== Tumor susceptibility 101 (TSG101), Chlorocebus sabaeus ==

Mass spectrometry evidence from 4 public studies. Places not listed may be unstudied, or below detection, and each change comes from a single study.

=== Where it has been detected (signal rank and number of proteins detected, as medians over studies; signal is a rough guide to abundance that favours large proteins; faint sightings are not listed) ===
  Vero E6 cells	rank 1200 of 5100 (2 studies, 390 to 2000)
  COS-7 cells	rank 2300 of 7900 (1 study)
  Vero E6 cells (Chlorocebus sabaeus with Severe acute respiratory syndrome coronavirus 2)	rank 1900 of 4400 (3 studies, 390 to 2100)